**Mrpl42 – Large ribosomal subunit protein mL42, Mus musculus**

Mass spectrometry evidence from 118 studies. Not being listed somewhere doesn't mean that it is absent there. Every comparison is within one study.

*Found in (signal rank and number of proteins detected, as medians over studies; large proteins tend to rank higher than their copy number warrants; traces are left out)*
- pancreatic cancer cells  no. 1400 of 7100 (1 study)
- hepatoma cells  no. 2200 of 8600 (1 study)
- spinal cord stem cell cultures  no. 2200 of 7700 (1 study)
- renal proximal tubule cells  no. 1200 of 2000 (1 study)
- small cell lung cancer cells  no. 2200 of 5700 (1 study)
- primary hepatocytes  no. 2100 of 4900 (2 studies, 1100 to 3100)
- skeletal muscle  no. 2400 of 5900 (2 studies, 2300 to 2500)
- liver-recruited macrophages  no. 2200 of 4600 (1 study)
- Ba/F3 cells  no. 2300 of 5300 (2 studies, 1600 to 3000)
- quadriceps muscle  no. 2200 of 4000 (1 study)
- CD4+ T cells  no. 2900 of 6100 (3 studies, 2300 to 5300)
- induced regulatory T cells  no. 2300 of 3800 (1 study)
- heart left ventricle  no. 2500 of 4200 (1 study)
- Hepa 1-6 cells  no. 3300 of 7800 (1 study)
- brown adipose tissue  no. 3000 of 6000 (4 studies, 1500 to 5100)
- heart  no. 2600 of 4400 (9 studies, middle half 2200 to 3600)
- right ventricle  no. 2800 of 5000 (2 studies, 2700 to 2900)
- cecum  no. 2600 of 4200 (1 study)
- hippocampal neurons  no. 3600 of 8000 (1 study)
- cardiomyocytes  no. 3100 of 5800 (2 studies, 2900 to 3300)
- bEnd.3 cells  no. 3100 of 5600 (1 study)
- mIMCD-3 cells  no. 2800 of 4700 (1 study)
- primary myoblasts  no. 2700 of 4100 (1 study)
- BV-2 cells  no. 3600 of 7100 (2 studies, 3200 to 4000)
- left ventricle  no. 3100 of 4900 (3 studies, 2900 to 3100)
- adipose tissue  no. 3600 of 6500 (1 study)
- glomerulus  no. 2900 of 4200 (1 study)
- colon  no. 4500 of 9400 (2 studies, 3700 to 5200)
- spinal cord neural stem cells  no. 3500 of 5400 (1 study)
- liver  no. 3800 of 6500 (16 studies, middle half 3000 to 4700)
- hepatocytes  no. 3800 of 6600 (3 studies, 1900 to 4600)
- IMG microglial cells  no. 4200 of 7700 (2 studies, 4100 to 4300)
- neuroblastoma tumor  no. 4400 of 8200 (2 studies, 3100 to 5700)
- neural stem cells  no. 3900 of 6500 (2 studies, 2600 to 5200)
- embryonic stem cells  no. 3900 of 6400 (8 studies, middle half 2500 to 4400)
- epididymal white adipose tissue  no. 4000 of 6700 (2 studies, 3100 to 5000)
- AML cells  no. 3800 of 5600 (1 study)
- NIH-3T3 cells  no. 3800 of 5700 (1 study)
- left atrium  no. 3800 of 5500 (1 study)
- CD8+ T cells  no. 4200 of 6800 (8 studies, middle half 3300 to 4400)
- spleen  no. 4400 of 7600 (2 studies, 4200 to 4700)
- pluripotent stem cells  no. 4400 of 7000 (1 study)
- kidney  no. 4300 of 6700 (7 studies, 2500 to 6500)
- muscle stem cells  no. 4300 of 6900 (1 study)
- cerebral cortex  no. 4400 of 7100 (2 studies, 4100 to 4800)
- dorsal root ganglion  no. 5000 of 8800 (2 studies, 4900 to 5000)
- hippocampus  no. 4500 of 6900 (2 studies, 4200 to 4800)
- embryonic fibroblasts  no. 4900 of 8000 (6 studies, 2000 to 5400)
- colon epithelial cells  no. 4500 of 6800 (3 studies, 2500 to 5200)
- kidney tubules  no. 4400 of 6600 (1 study)
- brain  no. 4700 of 7200 (2 studies, 4600 to 4800)
- intestinal epithelial cells  no. 4700 of 7300 (1 study)
- fibroblasts  no. 5100 of 7900 (1 study)
- ML-1 cells  no. 4900 of 7100 (1 study)
- intestine  no. 5400 of 8000 (1 study)
- blood progenitor cells  no. 5700 of 8300 (1 study)

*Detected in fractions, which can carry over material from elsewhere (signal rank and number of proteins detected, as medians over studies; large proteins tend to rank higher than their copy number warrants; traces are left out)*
- heart, mitochondria  no. 320 of 1300 (1 study)
- liver, mitochondria  no. 560 of 2000 (1 study)

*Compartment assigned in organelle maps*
- mitochondrion  liver

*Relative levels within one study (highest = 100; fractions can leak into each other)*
- right ventricle 100, left ventricle 88, left atrium 51, right atrium 26
- fractions of 4T1 cells: blebbisomes 100, motile vesicles 92, 2800 g pellet 39, large extracellular vesicles 8

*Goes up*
- activated vs naive [primary B cells from mouse lymph nodes]: 18x (n=3)
- LPS and IL-4 (24 h) vs naive [CD19+ B cells sorted from lymph nodes of adult C57BL/6 mice]: 1.9x (n=3)
- anti-CD40 (40 h) vs naive [B cells purified from lymph nodes of adult C57BL/6 mice]: 3.1x (n=3)
- anti-CD40 + IL-4 (40 h) vs naive [B cells purified from lymph nodes of adult C57BL/6 mice]: 5x (n=3)
- anti-IgM (40 h) vs naive [B cells purified from lymph nodes of adult C57BL/6 mice]: 4.3x (n=3)
- anti-IgM + anti-CD40 (40 h) vs naive [B cells purified from lymph nodes of adult C57BL/6 mice]: 5.3x (n=3); this study has 2 more such comparisons
- CD3/CD28 stimulation for 48 h vs not stimulated, Foxk1 knockout [CD8+ T cells from wild-type mice]: 1.6x (n=4)
- Lrpprc knockout vs control [Percoll-purified mitochondria from hearts of mice]: 1.7x (n=3)
- wild-type Citrobacter rodentium infection vs uninfected [intestinal epithelial cells isolated from the colon of mice]: 1.6x (n=2)
- 4 weeks vs 1 week of age [kidney of C57BL/6J mice]: 2x (n=10)
- liver-specific Lonp1 knockout vs wild type [liver of mice]: 2.1x (n=3)
- cold (5 °C) vs thermoneutral (30 °C), 3 weeks [liver of male C57BL/6J mice]: 1.8x (n=8)
- cold (5 °C) vs thermoneutral (30 °C), 3 weeks [subcutaneous white adipose tissue of male C57BL/6J mice]: 2x (n=5)

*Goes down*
- germline Ucp1 knockout vs wild type [brown adipose tissue of adult mice]: 1.3x (n=8)
- epiblast-like stem cells (72 h) vs 2iL ground state [mouse E14Tg2a embryonic stem cells]: 1.7x (n=3)
- 2iL to serum/LIF for 1 day vs 2iL [mouse E14Tg2a embryonic stem cells]: 1.6x (n=3)
- 30% caloric restriction vs ad libitum feeding, both with vehicle [kidney of adult male C57Bl6 mice]: quantified only in ad libitum (n=5)
- IMT vs vehicle, both on a chow diet [ultrapure mitochondria isolated from liver of adult male C57BL/6N mice on a chow diet]: 5x (n=3)
- IMT vs vehicle, both on a high-fat diet [ultrapure mitochondria isolated from liver of adult male C57BL/6N mice on a high-fat diet]: 5.5x (n=3)
- 24 h 2D culture of primary hepatocytes vs whole liver [primary hepatocytes isolated from liver of adult male C57BL/6NTac mice and 2D-cultured vs liver of adult male C57BL/6NTac mice]: 1.6x (n=8)
- Pkp2 conditional knockout vs control [right ventricle of mice]: 1.3x (n=5)
- CAG-TFAM overexpression vs control [skeletal muscle of C57BL/6N mice]: 2.5x (n=4)

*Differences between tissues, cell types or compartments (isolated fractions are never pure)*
- MoVes vs small EVs [extracellular vesicles from mouse 4T1 breast cancer cells]: quantified only in MoVes (n=3)
- MoVes vs large EVs [extracellular vesicles from mouse 4T1 breast cancer cells]: 9.7x higher (n=3)
- kidney vs liver, ZT4 [Mus musculus nuclear extract]: 2.1x higher (n=3)
- left atrium vs left ventricle [heart tissue of mice]: 1.7x lower (n=3)
- right atrium vs right ventricle [heart tissue of mice]: 3.9x lower (n=3)